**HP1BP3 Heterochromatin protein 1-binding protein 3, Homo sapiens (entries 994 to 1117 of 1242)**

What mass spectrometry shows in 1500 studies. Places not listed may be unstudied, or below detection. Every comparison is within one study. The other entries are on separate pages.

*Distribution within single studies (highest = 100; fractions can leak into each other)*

  KURAMOCHI cells 100, CaOV3 cells 56, OVSAHO cells 52, IGROV1 cells 48, down to JHOC-5 cells 32
  gastric tumor tissue immune cells 100, gastric tumor stroma 64, gastric tumor tissue 41
  fractions of neural stem cells: nucleus 100, whole 35, cytosol 23
  MOLM-16 cells 100, K562 cells 32, NOMO-1 cells 30
  fractions of HEK293T cells: microsomes 100, REEP5-positive ER membrane vesicles 26, whole 18
  fractions of HEK293T cells: microsomes 100, SEC61b-positive ER membrane vesicles 25, whole 18
  fractions of MDA-MB-231 cells: small extracellular vesicles 100, large extracellular vesicles 14, blebbisomes 11, motile vesicles 5

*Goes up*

  22Rv1 prostate cancer cells vs benign RWPE-1 cells, both in MEM [human 22Rv1 prostate cancer cells vs human RWPE-1 benign prostate epithelial cells]: 1.5-fold (n=3)
  vemurafenib (24 h) vs untreated [human A375 melanoma cells]: 1.7-fold (n=3)
  ulipristal acetate (12 weeks) vs before treatment [laser-capture microdissected lobular epithelium and peri-lobular stroma from breast tissue of premenopausal women]: 1.7-fold (n=4)
  day 25 vs day 0 of differentiation [human cerebral organoids derived from stem cells]: 2.4-fold (n=4)
  day 43 vs day 0 of differentiation [human cerebral organoids derived from stem cells]: 1.4-fold (n=4)
  day 70 vs day 0 of differentiation [human cerebral organoids derived from stem cells]: 1.4-fold (n=4)
  day 120 vs day 0 of differentiation [human cerebral organoids derived from stem cells]: 2-fold (n=4)
  IKKα knockout vs wild type [human colorectal cancer patient-derived organoid cells]: 2.1-fold (n=3)
  neurons vs neural progenitor cells [cortical neurons differentiated from human induced pluripotent stem cells vs neural progenitor cells differentiated from human induced pluripotent stem cells]: 4-fold (n=6)
  cortical organoids (IDMA medium) vs undifferentiated iPSCs [10-week cortical organoids differentiated from human induced pluripotent stem cells vs human induced pluripotent stem cells (UCLiOO017-A-1 line)]: 16-fold (n=3)
  cortical organoids (BrainPhys medium) vs undifferentiated iPSCs [10-week cortical organoids differentiated from human induced pluripotent stem cells vs human induced pluripotent stem cells (UCLiOO017-A-1 line)]: 8.1-fold (n=3)
  cysteine vs untreated [human cultured cells]: 1.7-fold (n=3)
  30 days of differentiation vs undifferentiated stem cells [human neocortex-derived neuroepithelial stem cell cultures]: 1.9-fold (n=3)
  60 days of differentiation vs undifferentiated stem cells [human neocortex-derived neuroepithelial stem cell cultures]: 2.5-fold (n=3)
  90 days of differentiation vs undifferentiated stem cells [human neocortex-derived neuroepithelial stem cell cultures]: 2-fold (n=3)
  120 days of differentiation vs undifferentiated stem cells [human neocortex-derived neuroepithelial stem cell cultures]: 2.6-fold (n=2)
  embryoid bodies vs iPSCs [embryoid bodies differentiated from human hi12 iPSCs vs human hi12 induced pluripotent stem cells]: 2.5-fold (n=3)
  embryoid body differentiation vs undifferentiated stem cells [embryoid bodies differentiated from human H9 embryonic stem cells vs human H9 embryonic stem cells]: 2.6-fold (n=3)
  embryoid body differentiation vs undifferentiated stem cells [embryoid bodies differentiated from human HS980 embryonic stem cells vs human HS980 embryonic stem cells]: 1.8-fold (n=3)
  UVA irradiation (7 days) vs unirradiated [primary normal human epidermal keratinocytes (NHEK) expanded in culture]: quantified only in UVA 7 d (n=3)
  polychromatophilic stage vs late basophilic stage [FACS-sorted erythroid cells from in vitro differentiation of human CD34+ hematopoietic stem and progenitor cells]: 1.7-fold (n=4)
  orthochromatic stage vs polychromatophilic stage [FACS-sorted erythroid cells from in vitro differentiation of human CD34+ hematopoietic stem and progenitor cells]: 1.5-fold (n=4)
  doxycycline-induced EWSR1-FLI1 knockdown vs untreated [human EW-22 Ewing sarcoma cells with doxycycline-inducible EWSR1-FLI1 shRNA]: 1.5-fold (n=3)
  STIL vs FOXJ1-negative epithelium [laser-microdissected epithelial cells from human fallopian tube lesions and high-grade serous carcinoma]: 1.5-fold (n=8)
  YRDC knockdown vs control knockdown, both in high threonine medium [human GSC456 glioblastoma stem cells]: 1.5-fold (n=4)
  filaggrin shRNA knockdown vs scrambled shRNA control [human HaCaT keratinocyte cells transduced with lentiviral shRNA]: 1.7-fold (n=4)
  Barth syndrome vs non-failing donors [left ventricular heart tissue of humans]: 1.6-fold (n=13)
  MRPS27 knockout vs wild type [human HEK293 cells]: 2.2-fold (n=4)
  MRPS31 knockout vs wild type [human HEK293 cells]: 3-fold (n=4)
  chronic heat stress 39 °C for 1 day vs 37 °C, wild type [human HEK293T cells]: 1.6-fold (n=3)
  TSPAN3 overexpression vs CD63 overexpression [extracellular vesicles from human HEK-293T cells]: 2.6-fold (n=3)
  day 11 vs day 7 of culture [human hematopoietic stem cells cultured ex vivo]: 2-fold (n=4)
  day 12 of hepatogenic differentiation vs day 0 undifferentiated [human induced pluripotent stem cells undergoing hepatogenic differentiation]: 3.2-fold (n=4)
  day 12 of HC3X differentiation vs day 0 undifferentiated [human induced pluripotent stem cells undergoing hepatogenic differentiation]: 3.8-fold (n=4)
  day 20 of HC3X differentiation vs day 0 undifferentiated [human induced pluripotent stem cells undergoing hepatogenic differentiation]: 3.2-fold (n=4)
  50 µM mitragynine (24 h) vs DMSO vehicle [human HT-29 colorectal adenocarcinoma cells]: 1.7-fold (n=5)
  poliovirus (4 h) vs mock [polysomes isolated from human Huh7 cells]: 1.7-fold (n=3)
  day 7 vs day 0 of differentiation [human imBMEP-A immortalized bone marrow erythroid progenitor cells]: 3.2-fold (n=8)
  induced hepatocytes vs iPSCs, both control [induced hepatocytes differentiated from human iPSCs in culture vs human induced pluripotent stem cells]: 3.7-fold (n=5)
  Ngn2-induced neurons (18 days) vs hiPSCs [human hiPSC-derived Ngn2-induced neurons vs human hiPSCs]: 36-fold (n=2)
  day 2 vs day 0 of neuronal differentiation [H9 human embryonic stem cells differentiating into induced neurons by NGN2 induction]: 1.6-fold (n=2)
  day 4 vs day 0 of neuronal differentiation [H9 human embryonic stem cells differentiating into induced neurons by NGN2 induction]: 2.4-fold (n=2)
  day 6 vs day 0 of neuronal differentiation [H9 human embryonic stem cells differentiating into induced neurons by NGN2 induction]: 2.9-fold (n=2)
  day 8 vs day 0 of neuronal differentiation [H9 human embryonic stem cells differentiating into induced neurons by NGN2 induction]: 4.3-fold (n=2); this study has 2 more such comparisons
  9 days of differentiation vs undifferentiated iPSCs [human iPSC-derived NGN2-induced glial-free excitatory neurons (igNeurons) differentiated from iPSCs]: 5.3-fold (n=3)
  day 40 neurons vs undifferentiated iPSCs [human iPSC-derived NGN2-induced glial-free excitatory neurons (igNeurons) differentiated from iPSCs]: 3.3-fold (n=3)
  day 7 of neuronal induction vs undifferentiated iPSCs [human iPSC-derived cells carrying doxycycline-inducible NGN2, cultured feeder-free]: 6-fold (n=3)
  day 14 of neuronal induction vs undifferentiated iPSCs [human iPSC-derived cells carrying doxycycline-inducible NGN2, cultured feeder-free]: 7.5-fold (n=3)
  aneurysm tissue without thrombus vs control aorta [infrarenal abdominal aorta tissue from human adults]: 2-fold (n=5)
  day 60 vs day 5 of maturation, wild type [human iPSC-derived cardiomyocytes]: 2.9-fold (n=3)
  iPSC-derived endothelial cells (day 21) vs undifferentiated iPSCs [human iPSC-derived endothelial cells vs human induced pluripotent stem cells]: 2.6-fold (n=3)
  day 17 of differentiation vs day 0 [human induced pluripotent stem cells differentiated into keratinocytes in culture]: 3.8-fold (n=5)
  day 3 of neuronal differentiation vs undifferentiated iPSCs [human KOLF2.1J iPSCs differentiated into neurons in culture]: 4.8-fold (n=5)
  day 7 of neuronal differentiation vs undifferentiated iPSCs [human KOLF2.1J iPSCs differentiated into neurons in culture]: 12-fold (n=5)
  day 10 of neuronal differentiation vs undifferentiated iPSCs [human KOLF2.1J iPSCs differentiated into neurons in culture]: 10-fold (n=5)
  day 14 of neuronal differentiation vs undifferentiated iPSCs [human KOLF2.1J iPSCs differentiated into neurons in culture]: 9.7-fold (n=5); this study has 2 more such comparisons
  day 3 vs day 0 of doxycycline-induced NGN3 differentiation [human NGN3-inducible iPSC-derived neurons (NGN3m line) differentiated in culture]: 2.7-fold (n=3)
  day 5 vs day 0 of doxycycline-induced NGN3 differentiation [human NGN3-inducible iPSC-derived neurons (NGN3m line) differentiated in culture]: 6-fold (n=3)
  day 5 vs day 3 of doxycycline-induced NGN3 differentiation [human NGN3-inducible iPSC-derived neurons (NGN3m line) differentiated in culture]: 2.2-fold (n=3)
  day 7 of differentiation vs day 0 iPSCs [human Ff-I01 iPSCs differentiated into hepatocyte-like cells in 2D culture]: 2.1-fold (n=3)
  day 9 of differentiation vs day 0 iPSCs [human Ff-I01 iPSCs differentiated into hepatocyte-like cells in 2D culture]: 3.4-fold (n=3)
  day 11 of differentiation vs day 0 iPSCs [human Ff-I01 iPSCs differentiated into hepatocyte-like cells in 2D culture]: 6-fold (n=3)
  day 13 of differentiation vs day 0 iPSCs [human Ff-I01 iPSCs differentiated into hepatocyte-like cells in 2D culture]: 5.8-fold (n=3); this study has 2 more such comparisons
  activation for 18 h vs unstimulated [human Jurkat T cells]: 1.7-fold (n=3)
  PMA vs untreated, in SNORD127-inactivated cells [human K562 cells with SNORD127 gene inactivated]: 1.9-fold (n=3)
  PMA vs untreated, in SNORD98-inactivated cells [human K562 cells with SNORD98 gene inactivated]: 2-fold (n=4)
  PMA vs untreated, in SNORD91A-inactivated cells [human K562 cells with SNORD91A gene inactivated]: 2.1-fold (n=4)
  imatinib vs untreated in K562 [human K562 chronic myeloid leukemia cells and their imatinib-resistant derivative ImR]: 1.4-fold (n=4)
  diabetic kidney disease vs non-diseased kidney [formalin-fixed paraffin-embedded kidney explant tissue from humans]: 1.5-fold (n=5)
  differentiation day 1 (24 h) vs proliferating myoblasts (day -1) [immortalized human KM155C25 skeletal muscle satellite cells]: 1.3-fold (n=3)
  severe alcohol-related hepatitis vs healthy liver [RIPA-insoluble protein fraction of human liver tissue]: 2.2-fold (n=11)
  day 15 of differentiation vs day 0, wild type [human LUHMES cells differentiated towards neurons in culture]: 4.6-fold (n=3)
  co-culture with neural progenitor cells vs spheroids alone [human MCF-7 breast cancer cells FACS-sorted from 3D spheroids]: 1.4-fold (n=4)
  long-term estrogen-deprived (LTED) cells in their own estrogen-free medium vs parental cells in normal medium [human MCF7 breast cancer cells]: 1.6-fold (n=3)
  long-term estrogen deprivation vs parental regular medium [human MCF7 breast cancer cells]: 1.6-fold (n=3)
  Plasmax vs DMEM culture medium [human MDA-MB-231BR breast cancer cells]: quantified only in Plasmax (n=3)
  100 nM crenolanib vs DMSO control [human MOLM-14 acute myeloid leukemia cells]: 1.5-fold (n=3)
  crenolanib plus HPI-1 combination vs DMSO control [human MOLM-14 acute myeloid leukemia cells]: 1.4-fold (n=3)
  differentiation time point 10 vs time point 1 [human iPSC-derived patterned motor neurons]: 5.2-fold (n=2)
  ALKAL2 with lorlatinib vs ALKAL2 alone, 24 h [human NB1 neuroblastoma cells]: 1.3-fold (n=2)
  neural progenitor cells vs pluripotent stem cells [neural progenitor cells differentiated from human induced pluripotent stem cells vs human induced pluripotent stem cells]: 13-fold (n=6)
  doxycycline-induced CDS2 knockout vs DMSO vehicle [human OMM2.5 uveal melanoma cells expressing Cas9 with a doxycycline-inducible CDS2 sgRNA]: 1.5-fold (n=3)
  5 uM brequinar (24 h) vs DMSO [human PaTu-8988T pancreatic cancer cells]: 1.3-fold (n=3)
  STAU1 knockdown vs control [human RD embryonal rhabdomyosarcoma cells]: 1.6-fold (n=3)
  day 3 vs day 0 of neuronal induction, 2D culture [human ReNcell neural stem cells differentiated into neurons]: 1.8-fold (n=2)
  day 8 vs day 0 of neuronal induction, 2D culture [human ReNcell neural stem cells differentiated into neurons]: 1.9-fold (n=2)
  day 18 vs day 0 of neuronal induction, 2D culture [human ReNcell neural stem cells differentiated into neurons]: 1.8-fold (n=2)
  day 3 vs day 0 of neuronal induction, 3D culture [human ReNcell neural stem cells differentiated into neurons]: 1.4-fold (n=2); this study has 2 more such comparisons
  10 µM TBBPA vs DMSO (8 days) [in vitro differentiated human SGBS adipocytes]: 1.5-fold (n=4)
  retinoic acid (7 days) vs vehicle [human SH-SY5Y neuroblastoma cells]: 1.9-fold (n=3)
  differentiated vs undifferentiated, wild type [human SH-SY5Y neuroblastoma cells]: 2.3-fold (n=3)
  synovial sarcoma vs undifferentiated pleomorphic sarcoma [formalin-fixed paraffin-embedded soft tissue sarcoma tumours from patients]: 2.6-fold (n=8)
  periprosthetic joint infection vs non-infectious arthroplasty failure [sonicate fluid from arthroplasty components removed at revision surgery from people]: 1.9-fold (n=24)
  primary ciliary dyskinesia vs cystic fibrosis before therapy [sputum of adults and adolescents]: 2.1-fold (n=29)
  4 days vs 0 min of differentiation [human pluripotent stem cells differentiating into cerebral organoids]: 1.9-fold (n=4)
  8 days vs 0 min of differentiation [human pluripotent stem cells differentiating into cerebral organoids]: 2.9-fold (n=4)
  semantic dementia vs non-demented controls [laser-microdissected grey matter of temporal cortex from human post-mortem brain]: 2-fold (n=22)
  Semliki Forest virus infection vs mock [human THP-1 cells]: 1.5-fold (n=4)
  MVA infection (12 h) vs mock-infected (12 h) [PMA-differentiated human THP-1 macrophages]: 1.4-fold (n=2)
  MVA infection with cytosine arabinoside (12 h) vs mock-infected (12 h) [PMA-differentiated human THP-1 macrophages]: 1.4-fold (n=2)
  2% DMSO vs N2B27 medium without DMSO [human naive pluripotent stem cells differentiated in 2D culture toward trophectoderm]: 1.8-fold
  DON vs untreated [human U1 promonocytic cells latently infected with HIV-1]: 1.5-fold (n=3)
  DON plus prostratin vs untreated [human U1 promonocytic cells latently infected with HIV-1]: 1.3-fold (n=3)
  DON vs untreated [human U937 promonocytic cells]: 1.7-fold (n=3)
  DON plus prostratin vs untreated [human U937 promonocytic cells]: 1.6-fold (n=3)
  TA shRNA knockdown vs wild type (10 days) [human WaGa Merkel cell carcinoma cells]: 1.7-fold (n=3)

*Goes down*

  CR-1-31-B (10 nM, 36 h) vs DMSO [human A375 melanoma cells]: 1.5-fold (n=4)
  CR-1-31-B (10 nM, 36 h) vs DMSO [BRAF-inhibitor-resistant human A375R melanoma cells selected with PLX4032]: 1.6-fold (n=4)
  adrenocortical tumour vs normal adrenal tissue [adrenal gland tissue from children]: 1.6-fold (n=32)
  EBV infection (2 days) vs uninfected [primary B cells isolated from human peripheral blood and cultured]: 1.9-fold (n=3)
  EBV infection (4 days) vs uninfected [primary B cells isolated from human peripheral blood and cultured]: 4.6-fold (n=3)
  EBV infection (7 days) vs uninfected [primary B cells isolated from human peripheral blood and cultured]: 5-fold (n=3)
  EBV infection (14 days) vs uninfected [primary B cells isolated from human peripheral blood and cultured]: 4.8-fold (n=3)
  EBV infection (28 days) vs uninfected [primary B cells isolated from human peripheral blood and cultured]: 4.5-fold (n=3)
  paraquat (100 µM, 24 h) vs untreated [primary human brain microvascular endothelial cells]: 2.6-fold (n=3)
  alpha variant SARS-CoV-2 (7 days) vs not infected [human Calu-3 lung adenocarcinoma cells]: 1.5-fold (n=3)
  TWS119 (7 µmol/L) vs DMSO [chronically stimulated human primary CD8+ T cells expanded in culture]: 2.4-fold (n=3)